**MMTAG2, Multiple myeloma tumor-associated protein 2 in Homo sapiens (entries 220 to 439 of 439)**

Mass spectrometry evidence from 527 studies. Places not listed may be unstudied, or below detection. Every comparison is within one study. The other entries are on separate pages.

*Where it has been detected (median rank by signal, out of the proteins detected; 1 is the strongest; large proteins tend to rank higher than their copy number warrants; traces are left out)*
- MAST109 cells: #4600 of 8700 (1 study)
- mammary xenograft tumor (Homo sapiens with Mus musculus): #4400 of 8100 (1 study)
- U-87 MG cells: #4400 of 7900 (2 studies, 4100 to 4700)
- aortic endothelial cells: #4600 of 8600 (1 study)
- prostate cancer organoids: #4200 of 7100 (1 study)
- iPSC-derived microglia: #4000 of 6500 (1 study)
- U937 cells: #3800 of 5800 (5 studies, 2800 to 4000)
- SNU-C5 cells (Homo sapiens with Escherichia coli): #4700 of 9100 (1 study)
- VL-17A cells: #3900 of 6100 (1 study)
- HEK293T cells (Homo sapiens with Severe acute respiratory syndrome coronavirus 2): #3600 of 5200 (1 study)
- KM12C cells: #4100 of 6800 (1 study)
- A549 cells (Homo sapiens with Human adenovirus C serotype 5): #3700 of 5600 (1 study)
- Caco-2 cells: #4100 of 6800 (3 studies, 350 to 4600)
- OCI-AML5 cells: #3900 of 5900 (1 study)
- Kasumi-1 cells: #3900 of 5900 (1 study)
- foreskin fibroblasts: #4300 of 7200 (1 study)
- Panc-1 cells: #4100 of 6600 (5 studies, 2900 to 4300)
- SW1463 cells: #4700 of 8600 (1 study)
- PNT1A cells: #3700 of 5300 (1 study)
- colorectal cancer organoids: #4100 of 6400 (1 study)
- H1299 cells: #3900 of 5900 (2 studies, 2800 to 5000)
- N/TERT-1 keratinocytes: #4200 of 6900 (1 study)
- pancreatic islets: #4300 of 6900 (1 study)
- blood outgrowth endothelial cells: #4700 of 8300 (1 study)
- glioblastoma cells: #4400 of 7200 (3 studies, 3700 to 6500)
- MM6 cells: #4000 of 5900 (1 study)
- ovarian clear cell carcinoma cells: #4000 of 6100 (1 study)
- KM12L4a cells: #3900 of 5600 (1 study)
- SNU-C5 cells: #4600 of 8000 (1 study)
- endothelial colony forming cells: #4700 of 8300 (1 study)
- ovarian tumor: #4700 of 8100 (2 studies, 4100 to 5300)
- peripheral blood leukemia cells: #3900 of 5600 (1 study)
- pericytes (Homo sapiens with Severe acute respiratory syndrome coronavirus 2): #4200 of 6500 (1 study)
- KCNR cells: #4900 of 8700 (1 study)
- Huh7 cells (Homo sapiens with SARS coronavirus): #4200 of 6500 (1 study)
- tumor: #4100 of 6200 (1 study)
- EOL-1 cells: #4000 of 5900 (1 study)
- HT-1080 cells: #4800 of 8200 (3 studies, 2700 to 5300)
- OECM-1 cells: #4300 of 6700 (1 study)
- NCI-H292 cells: #4100 of 6000 (1 study)
- LPS141 cells: #4300 of 6600 (1 study)
- UT-7 cells: #4100 of 5900 (1 study)
- gastric cancer cell lines: #4600 of 7500 (1 study)
- KG-1a cells: #4100 of 6000 (1 study)
- pericytes (Homo sapiens with Human immunodeficiency virus 1 with Severe acute respiratory syndrome coronavirus 2): #4300 of 6500 (1 study)
- fibroblasts (Homo sapiens with Human betaherpesvirus 5): #4500 of 6900 (1 study)
- Huh7 cells (Homo sapiens with MERS coronavirus): #4500 of 6900 (1 study)
- SW620 cells: #4500 of 6800 (3 studies, 3400 to 4500)
- MEG-01 cells: #4700 of 7300 (2 studies, 4300 to 5000)
- MelJuSo cells: #4500 of 6700 (1 study)
- skin organoid epidermis: #4600 of 7100 (1 study)
- liver endothelial cells: #5000 of 8400 (1 study)
- induced neurons: #4600 of 6900 (2 studies, 3900 to 5200)
- cultured breast cell line: #4600 of 6900 (1 study)
- Ewing sarcoma cells: #4800 of 7300 (1 study)
- WM239A cells: #4800 of 7200 (1 study)
- JJN-3 cells: #5200 of 8400 (1 study)
- microglia: #4800 of 7200 (1 study)
- renal proximal tubular epithelial cells (Homo sapiens with BK polyomavirus): #4900 of 7500 (1 study)
- GSC456 glioblastoma stem cells: #4800 of 7000 (1 study)
- iPSC-derived neurons: #5100 of 8100 (3 studies, 2500 to 5500)
- NCI-H929 cells: #5400 of 8500 (1 study)
- renal proximal tubular epithelial cells: #5100 of 7500 (1 study)
- mesenchymal stem cells: #5100 of 7500 (1 study)
- glioma stem cells: #5400 of 8500 (2 studies, 4200 to 6600)
- kidney tubular epithelial cells: #6100 of 9200 (1 study)
- D283 Med cells: #6300 of 9600 (1 study)
- colorectal tumor: #6700 of 10000 (1 study)

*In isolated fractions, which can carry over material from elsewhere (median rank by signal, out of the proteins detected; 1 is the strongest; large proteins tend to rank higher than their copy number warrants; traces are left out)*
- HEK293F cells, nucleus: #430 of 5100 (1 study)
- SH-SY5Y cells, cell surface: #330 of 2300 (1 study)
- HEK293F cells, sucrose cushion pellet: #430 of 2000 (1 study)
- HEK293 cells, Sarkosyl-soluble fraction: #650 of 3300 (1 study)
- HEK293 cells, polysome fractions 9-10: #820 of 2900 (1 study)
- HEK293 cells, chromatin: #1000 of 4500 (1 study)
- K562 cells, lysosomes: #1100 of 3700 (1 study)
- IMR-90 cells, insoluble fraction: #1500 of 7300 (1 study)
- U2OS cells, chromatin: #1100 of 3600 (2 studies, 910 to 1200)
- HEK293T cells, microsomes: #1600 of 6400 (1 study)

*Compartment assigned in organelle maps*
- ribosome: Flp-In 293 cells, CFBE41o- cells
- nucleus: U2OS cells, HEK293 cells

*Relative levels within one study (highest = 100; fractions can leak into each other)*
- autonomic ganglia cancer cell lines 100, liver cancer cell lines 68, endometrium cancer cell lines 67, prostate cancer cell lines 66, down to thyroid cancer cells 24
- HCC1187 cells 100, HCC1954 cells 79, HCC70 cells 79, SK-BR-3 cells 78, down to BT-549 cells 57
- SUM149PT cells 100, T47D cells 84, MDA-MB-157 cells 79, MCF7 cells 71, down to HCC1143 cells 55
- MDA-MB-453 cells 100, HCC1937 cells 86, MDA-MB-468 cells 86, HCC1599 cells 83, down to MDA-MB-231 cells 42
- HT-29 cells 100, induced pluripotent stem cells 78, RKO cells 57
- OCI-AML2 cells 100, SKM-1 cells 81, KG-1 cells 74, SIG-M5 cells 68, down to HEL92.1.7 cells 25
- A375 cells 100, SH-4 cells 74, SK-MEL-3 cells 63, SK-MEL-1 cells 52, down to G-361 cells 35
- Hep3B cells 100, PH5CH hepatocytes 74, HLF cells 70, HuH-1 cells 64, down to SNU-387 cells 29
- Jurkat cells 100, MCF7 cells 91, K562 cells 81, NCI-H2030 cells 51, down to A431 cells 30
- AsPC-1 cells 100, SW1990 cells 61, MIA PaCa-2 cells 44, PANC-1 cells 33, down to HPAC cells 9
- Hep3B cells 100, PH5CH cells 74, HLF cells 70, PH5CM-LTb1 cells 65, down to SNU-387 cells 28
- K562 cells 100, NOMO-1 cells 56, MOLM-16 cells 40
- fractions of HEK293T cells: microsomes 100, SEC61b-positive ER membrane vesicles 68, whole 44

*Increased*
- 22Rv1 prostate cancer cells vs benign RWPE-1 cells, both in MEM — human 22Rv1 prostate cancer cells vs human RWPE-1 benign prostate epithelial cells — 3.1-fold (n=3)
- 3D culture vs 2D adherent culture, control shGFP cells — human A673 Ewing sarcoma cells — 1.5-fold (n=3)
- triple-negative breast tumor vs matched adjacent non-tumor tissue — surgically resected breast tissue from patients with triple-negative breast cancer — 4.8-fold (n=9)
- ancestral SARS-CoV-2 (7 days) vs not infected — human Calu-3 lung adenocarcinoma cells — 1.3-fold (n=3)
- embryoid bodies vs iPSCs — embryoid bodies differentiated from human hi12 iPSCs vs human hi12 induced pluripotent stem cells — 1.3-fold (n=3)
- invasive carcinoma vs FOXJ1-negative epithelium — laser-microdissected epithelial cells from human fallopian tube lesions and high-grade serous carcinoma — 1.6-fold (n=6)
- cPDS vs untreated — human HEK293T cells — 1.6-fold (n=5)
- iPSC 201B7 vs parental dermal fibroblasts — human induced pluripotent stem cells 201B7 vs human dermal fibroblasts HDF1388 in culture — 2.4-fold (n=3)
- day 4 of differentiation vs day 0 iPSCs — human Ff-I01 iPSCs differentiated into hepatocyte-like cells in 2D culture — 1.5-fold (n=2)
- day 7 of differentiation vs day 0 iPSCs — human Ff-I01 iPSCs differentiated into hepatocyte-like cells in 2D culture — 2.9-fold (n=3)
- day 9 of differentiation vs day 0 iPSCs — human Ff-I01 iPSCs differentiated into hepatocyte-like cells in 2D culture — 2-fold (n=3)
- day 11 of differentiation vs day 0 iPSCs — human Ff-I01 iPSCs differentiated into hepatocyte-like cells in 2D culture — 1.7-fold (n=3)
- day 13 of differentiation vs day 0 iPSCs — human Ff-I01 iPSCs differentiated into hepatocyte-like cells in 2D culture — 1.5-fold (n=3)
- MALAT1 knockdown vs negative control — human LM3 hepatocellular carcinoma cells — 1.7-fold (n=3)
- PC3 prostate cancer cells vs benign RWPE-1 cells, both in MEM — human PC3 prostate cancer cells vs human RWPE-1 benign prostate epithelial cells — 1.5-fold (n=3)
- 10 µM TBBPA vs DMSO (8 days) — in vitro differentiated human SGBS adipocytes — 1.6-fold (n=4)
- H2O2 (60 min) vs untreated — chromatin fraction of human U2OS cells — 2.1-fold (n=4)

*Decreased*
- thalidomide-degrader-resistant vs parental — human A1847 ovarian cancer cells — 2-fold (n=4)
- bleomycin (60 ug/mL, 72 h) vs DMSO control — human A549 lung adenocarcinoma cells — 1.7-fold (n=5)
- EBV infection (28 days) vs uninfected — primary B cells isolated from human peripheral blood and cultured — 1.4-fold (n=3)
- 14 days of differentiation (PBS) vs undifferentiated — human neural stem cells differentiated in culture for 14 days vs human neural stem cells in culture — 1.5-fold (n=3)
- SDHA knockout vs control — human HEK293 cells — 1.5-fold (n=3)
- 14 days on 3D PDMS scaffolds vs day 0 — CD34-positive hematopoietic stem cells from mobilized peripheral blood of healthy donors, expanded in vitro — 1.6-fold (n=4)
- PNPLA3-I148M vs wild-type PNPLA3 — human Hep3B hepatoma cells with endogenous PNPLA3 (HiBiT-tagged) — 1.3-fold (n=8)
- miR-940 overexpression vs control pre-miR transfection — human HT-1080 fibrosarcoma cells — quantified only in control miR (n=4)
- elesclomol with CuCl2 vs vehicle (DMSO) — human HT-1080 fibrosarcoma cells — 1.3-fold (n=3)
- SARS-CoV infection (24 h) vs mock — human Huh7 hepatoma cells — 1.4-fold (n=3)
- poliovirus (3 h) vs mock — polysomes isolated from human Huh7 cells — 1.9-fold (n=3)
- day 7 vs day 0 of differentiation — human imBMEP-A immortalized bone marrow erythroid progenitor cells — 2.1-fold (n=8)
- replicative senescent vs proliferative — NP-40-insoluble fraction of human IMR90 lung fibroblasts — 1.5-fold (n=4)
- replicative senescent vs proliferative, both ATP-supplemented — NP-40-soluble fraction of human IMR90 lung fibroblasts — 1.7-fold (n=4)
- day 1 vs day 0 of neuronal differentiation — H9 human embryonic stem cells differentiating into induced neurons by NGN2 induction — 1.6-fold (n=2)
- day 2 vs day 0 of neuronal differentiation — H9 human embryonic stem cells differentiating into induced neurons by NGN2 induction — 2-fold (n=2)
- day 4 vs day 0 of neuronal differentiation — H9 human embryonic stem cells differentiating into induced neurons by NGN2 induction — 1.6-fold (n=2)
- day 6 vs day 0 of neuronal differentiation — H9 human embryonic stem cells differentiating into induced neurons by NGN2 induction — 1.7-fold (n=2); this study has 2 more such comparisons
- day 7 of neuronal induction vs undifferentiated iPSCs — human iPSC-derived cells carrying doxycycline-inducible NGN2, cultured feeder-free — 3.2-fold (n=3)
- day 14 of neuronal induction vs undifferentiated iPSCs — human iPSC-derived cells carrying doxycycline-inducible NGN2, cultured feeder-free — 2.5-fold (n=3)
- day 17 of differentiation vs day 0 — human induced pluripotent stem cells differentiated into keratinocytes in culture — 1.5-fold (n=5)
- day 7 of neuronal differentiation vs undifferentiated iPSCs — human KOLF2.1J iPSCs differentiated into neurons in culture — 1.7-fold (n=5)
- day 10 of neuronal differentiation vs undifferentiated iPSCs — human KOLF2.1J iPSCs differentiated into neurons in culture — 2.1-fold (n=5)
- day 14 of neuronal differentiation vs undifferentiated iPSCs — human KOLF2.1J iPSCs differentiated into neurons in culture — 2.2-fold (n=5)
- day 21 of neuronal differentiation vs undifferentiated iPSCs — human KOLF2.1J iPSCs differentiated into neurons in culture — 2.3-fold (n=5)
- H1N1 (MOI 5, 5 days) vs mock infection — human iPSC-derived (KOLF2.1J) neurons differentiated for 21 days — 1.7-fold (n=3)
- HSV-1 (MOI 1, 5 days) vs mock infection — human iPSC-derived (KOLF2.1J) neurons differentiated for 21 days — 1.8-fold (n=3)
- apical-out suspension culture vs Matrigel culture, both in differentiation medium for 6 days — human jejunal enteroids derived from adult stem cells — 5.1-fold (n=4)
- ATP6V1E1 knockdown vs non-targeting control — lysosomes isolated by Lyso-IP from human K562 CRISPRi cells (total lysosomal extract) — 4-fold (n=3)
- imatinib-resistant ImR vs parental K562, both drug-free — human K562 chronic myeloid leukemia cells and their imatinib-resistant derivative ImR — 1.3-fold (n=4)
- differentiation day 3 (72 h) vs proliferating myoblasts (day -1) — immortalized human KM155C25 skeletal muscle satellite cells — 1.4-fold (n=3)
- differentiation day 4 (96 h) vs proliferating myoblasts (day -1) — immortalized human KM155C25 skeletal muscle satellite cells — 1.5-fold (n=3)
- 10 nM R1881 vs ethanol vehicle — human LNCaP cells grown in charcoal-stripped serum medium — 1.9-fold (n=3)
- classical Hodgkin lymphoma cells vs germinal centre B cells — laser-microdissected cells from FFPE lymph node tissue of a patient with composite lymphoma — quantified only in Germinal centre (n=4, technical repeats)
- TGF-β1 (10 days) vs untreated — human MCF10A cells — 1.4-fold (n=2)
- palbociclib (7 days) vs DMSO, in serum-containing medium — human MDA-MB-231 breast cancer cells — 2.2-fold (n=2)
- palbociclib (7 days) vs DMSO, serum-free medium for the last 24 h — human MDA-MB-231 breast cancer cells — 2-fold (n=3)
- ONECUT2 induction with doxycycline vs uninduced — human NCI-H510 small cell lung cancer cells with doxycycline-inducible ONECUT2 — 1.6-fold (n=4)
- wheldone (1 µM, 24 h) vs DMSO — human OV231 ovarian cancer cells — 1.6-fold (n=3)
- re-adherent cells vs spheroids — human epithelial ovarian cancer cells — 1.3-fold (n=3)
- RMC-7977 (168 h) vs DMSO — human PANC-1 pancreatic cancer cells — 1.7-fold (n=3)
- day 59 duct-like organoids vs day 13 pancreatic progenitors — pancreatic cells differentiated in vitro from human embryonic stem cell line HUES8 — 1.3-fold (n=3)
- temozolomide for 10 days vs untreated — human U251 glioblastoma cells under continuous temozolomide treatment — 1.6-fold (n=5)
- temozolomide for 13 days vs untreated — human U251 glioblastoma cells under continuous temozolomide treatment — 1.5-fold (n=5)
- aging vs control — human WI-38 fibroblast cells — 2.1-fold

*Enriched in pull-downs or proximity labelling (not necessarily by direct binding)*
- Nsp1 pull-down vs control pull-down — affinity purifications from human cells expressing SARS-CoV-2 Nsp1 — quantified only in Nsp1 (n=3)
- AMANZI G RNA pull-down vs sense control RNA pull-down — RNA pull-downs from nuclear extract of human cultured cells — 2.8-fold (n=3)
- DHX15 pull-down vs control IgG — immunoprecipitates from cultured human cells carrying a control Renilla sgRNA — 2.7-fold (n=3)
- Sid bait pull-down vs resin without bait, monensin-treated cells — Sid-bait resin pull-downs from human cultured cells — quantified only in monensin, Sid (n=3)
- GFP-TAF2-IDR pull-down vs control pull-down — anti-GFP pull-downs from human cultured cells — 3.7-fold (n=4)
- XRN1 pull-down vs GFP pull-down, Sindbis virus-infected — immunoprecipitates from cultured human cells — quantified only in XRN1 SINV (n=3)
- BirA*-ARGLU1 pull-down vs BirA* alone, both vehicle-treated — BioID streptavidin pull-downs of BirA*-ARGLU1 from human Flp-In T-REx 293 cells vs streptavidin pull-downs of BirA* control from human Flp-In T-REx 293 cells — 510-fold (n=2)
- UXT BioID vs EGFP BioID, starvation — streptavidin pull-downs of BioID-labelled proteins from human Flp-In T-REx 293 cells — 3.8-fold (n=3)
- RPN11-biotin pull-down vs untagged wild-type control, not crosslinked — streptavidin pull-downs from human HCT116 cells — 3.1-fold (n=2)
- ZCCHC4-GFP pull-down vs GFP alone — anti-GFP pull-downs from human HEK293 cells expressing ZCCHC4-GFP vs anti-GFP pull-downs from human HEK293 cells expressing GFP — 4-fold (n=6)
- wild-type FUBI-eS30-StHA pull-down vs HASt-GFP pull-down — StrepTactin pull-downs from human HEK293 Flp-In T-REx cells — quantified only in FUBI-eS30 WT (n=3)
- G73,74A FUBI-eS30-StHA pull-down vs HASt-GFP pull-down — StrepTactin pull-downs from human HEK293 Flp-In T-REx cells — quantified only in G73,74A mutant (n=3)
- G74V FUBI-eS30-StHA pull-down vs HASt-GFP pull-down — StrepTactin pull-downs from human HEK293 Flp-In T-REx cells — quantified only in G74V mutant (n=3)
- TurboID-UPF3B wild type vs TurboID control — proximity-labelled proteins in human Flp-In T-REx 293 UPF3B knockout cells — 2.7-fold (n=3)
- full-length RNPS1-TurboID vs NLS-TurboID control — streptavidin pull-downs of biotinylated proteins from human HEK293 Flp-In T-REx cells expressing FLAG-TurboID constructs — 11-fold (n=4)
- RNPS1 C-terminal deletion-TurboID vs NLS-TurboID control — streptavidin pull-downs of biotinylated proteins from human HEK293 Flp-In T-REx cells expressing FLAG-TurboID constructs — 10-fold (n=4)
- RNPS1 RRM-TurboID vs NLS-TurboID control — streptavidin pull-downs of biotinylated proteins from human HEK293 Flp-In T-REx cells expressing FLAG-TurboID constructs — 3-fold (n=4)
- full-length RNPS1-UltraID vs NLS-UltraID control — streptavidin pull-downs of biotinylated proteins from human HEK293 Flp-In T-REx cells expressing Myc-UltraID constructs — 13-fold (n=4)
- KAT6A wild-type pull-down vs GFP alone — anti-FLAG pull-downs from human HEK293 cells stably expressing FLAG-HA-tagged proteins — quantified only in KAT6A wild-type (n=2)
- eGFP-FAN1 pull-down vs parental cells without GFP-FAN1 — GFP-Trap pull-downs from nuclear-enriched extracts of human HEK293 Flp-In T-REx cells — quantified only in eGFP-FAN1 bait (n=4)
- AMP-Rlig1 pull-down vs bead control, unstressed cells — pull-downs with recombinant AMP-Rlig1 from lysates of human HEK293 Rlig1-knockout cells vs pull-downs with beads alone from lysates of human HEK293 Rlig1-knockout cells — 6-fold (n=3)
- AMP-Rlig1 pull-down vs bead control, menadione-treated cells — pull-downs with recombinant AMP-Rlig1 from lysates of human HEK293 Rlig1-knockout cells vs pull-downs with beads alone from lysates of human HEK293 Rlig1-knockout cells — 6.4-fold (n=3)
- K57A-Rlig1 pull-down vs bead control, menadione-treated cells — pull-downs with recombinant K57A-Rlig1 from lysates of human HEK293 Rlig1-knockout cells vs pull-downs with beads alone from lysates of human HEK293 Rlig1-knockout cells — 5.6-fold (n=3)
- anti-GFP vs anti-IgG pull-down, cells expressing mRFP-Q74 and GFP-SPP — immunoprecipitates from human HEK293T cells — 2.1-fold (n=3)
- CEP70 CC1-2 fragment pull-down vs RAF1 control pull-down — anti-FLAG pull-downs from human HEK293T cells transfected with N-terminal Strep-Flag-tagged constructs — 2.3-fold (n=6)
- TurboID::SQSTM1 pull-down vs TurboID alone — streptavidin pull-downs of biotinylated proteins from human HEK-293T cells transduced with lentiviral constructs — 3.8-fold (n=4)
- K1 anti-dsRNA antibody pull-down vs control, after RNase T1 treatment — anti-dsRNA antibody pull-downs from RNase T1-treated human HEK293T cell lysate — 2.3-fold (n=4)
- FLAG-MAPK1 pull-down vs empty vector pull-down — anti-FLAG pull-downs from human HKE3 colon cancer cells — 2.1-fold (n=6)
- HA-PEAK3 pull-down vs empty vector pull-down, no EGF — anti-HA pull-downs from human MCF-10A cells — quantified only in PEAK3 no EGF (n=3)
- HA-PEAK3 pull-down vs empty vector pull-down, both with EGF for 5 min — anti-HA pull-downs from human MCF-10A cells — quantified only in PEAK3 EGF (n=3)
- NDP52 IP vs control IP, both irradiated — human Group 3 medulloblastoma cells — quantified only in NDP52 IP irradiated (n=3)
- FOXA1-BioID vs GFP-BioID — streptavidin pull-downs of BioID fusions from human NCI-H660 cells — quantified only in FOXA1 bait (n=3)
- anti-ORF1p pull-down vs mouse IgG pull-down — pull-downs from Krukenberg carcinoma tumor tissue (ovary) of a patient, second affinity capture set with RNasin — 4.3-fold (n=3)
- NS5 BioID vs negative control — BioID proximity-labelled proteins from human T-REx HEK293 cells — 4.5-fold (n=4)
- TurboID-PML wild type vs TurboID alone — streptavidin pull-downs from human U2OS cell lines stably expressing TurboID constructs — quantified only in PML WT (n=3)
- TurboID-PML 3MAS mutant vs TurboID alone — streptavidin pull-downs from human U2OS cell lines stably expressing TurboID constructs — quantified only in PML 3MAS (n=3)
- TurboID-PML wild type vs TurboID alone, both with arsenic trioxide — streptavidin pull-downs from human U2OS cell lines stably expressing TurboID constructs — 3.4-fold (n=3)

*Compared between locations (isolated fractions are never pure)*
- nucleus vs cytosol, resting cells — Homo sapiens CD4+ T cells — 3.7-fold higher (n=3)
- nucleus vs cytoplasm in mock-infected cells — Homo sapiens cultured cells — 38-fold higher (n=4)
- foreskin fibroblasts vs H9 embryonic stem cells — Homo sapiens — 1.6-fold lower (n=3)
- nuclear vs cytoplasmic fraction, mock-infected — Homo sapiens foreskin fibroblasts — 2.8-fold higher (n=3)
- nuclear fraction vs cytoplasmic fraction — Homo sapiens HEK293F cells — 13-fold higher (n=4)
- microsomes vs cell lysate — human HEK293T cells expressing cleavable epitope-tagged REEP5 — 1.7-fold higher (n=3)
- microsomes vs cell lysate — human HEK293T cells expressing cleavable epitope-tagged SEC61b — 2.2-fold higher (n=3)
- hiPS cells vs HEK293 cells, both carrying inducible KRAB-dCas9 — Homo sapiens — 3-fold lower (n=3)
- nucleus vs whole cell input — human neural stem cells — 1.6-fold higher (n=4)
- nucleus vs cytosol — human neural stem cells — 1.8-fold higher (n=4)
- RKO cells vs iPSCs — Homo sapiens — 1.4-fold lower (n=3)

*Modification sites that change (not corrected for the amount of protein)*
- S155 phosphorylation (Q9BU76): cisplatin for 24 h vs untreated, V5 control cells — human OVCAR5 ovarian cancer cells — 2.3-fold lower (n=4)
- S155 phosphorylation (Q9BU76): okadaic acid vs untreated — human retinal pigment epithelial cells — 3.7-fold higher (n=3)
- S164 phosphorylation (Q9BU76): cisplatin for 24 h vs untreated, V5 control cells — human OVCAR5 ovarian cancer cells — 1.6-fold lower (n=4)
- S177 phosphorylation (Q9BU76): DYRK1A(WT)-SFB overexpression vs parental — human RPE-1 retinal pigment epithelial cells — 1.8-fold lower (n=4)
- S177 phosphorylation (Q9BU76): kinase-dead DYRK1A(K188R)-SFB vs wild-type DYRK1A-SFB overexpression — human RPE-1 retinal pigment epithelial cells — 1.6-fold higher (n=4)
- S216 phosphorylation (Q9BU76): CT45 siRNA vs control siRNA, untreated — human 59M ovarian cancer cells — 3.8-fold higher (n=4)
- S217 phosphorylation (Q9BU76): vincristine vs untreated — human BE(2)-C MYCN-amplified neuroblastoma cells — 2.3-fold higher (n=3)
- S220 phosphorylation (Q9BU76): CT45 siRNA vs control siRNA, untreated — human 59M ovarian cancer cells — 4.8-fold higher (n=4)
- S220 phosphorylation (Q9BU76): advanced heart failure vs non-failing control — left ventricle myocardium of adult humans — 2-fold higher (n=8)
- S220 phosphorylation (Q9BU76): MRTX1257 (24 h) vs DMSO — human MIA PaCa-2 pancreatic cancer cells — 1.4-fold higher (n=4)
- S220 phosphorylation (Q9BU76): DYRK1B-SFB overexpression (doxycycline, 36 h) vs DYRK1B control line — human RPE1 epithelial cells — 1.4-fold lower (n=2)
- S220 phosphorylation (Q9BU76): MRTX1257 (72 h) vs DMSO — human SW837 colorectal cancer cells — 1.3-fold higher (n=4)
- S233 phosphorylation (Q9BU76): vvDD-IL2 vaccinia virus infection vs mock — human PANC-1 pancreatic carcinoma cells — 1.4-fold higher (n=4)
- S246 phosphorylation (Q9BU76): vvDD-IL2 vaccinia virus infection vs mock — human PANC-1 pancreatic carcinoma cells — 2.2-fold higher (n=4)
- T215 and/or S220 phosphorylation (Q9BU76): 2 µM rosiglitazone vs solvent control — differentiated human SGBS adipocytes at day 12 — 3.7-fold higher (n=4)
- T215 and/or S220 phosphorylation (Q9BU76): differentiated adipocytes (solvent) vs preadipocytes — differentiated human SGBS adipocytes at day 12 vs human SGBS preadipocytes — 7.2-fold lower (n=4)
- T219 phosphorylation (Q9BU76): PPP1R9B knockout vs parental cells — human MDA-MB-231 breast cancer cells — 15-fold higher (n=3)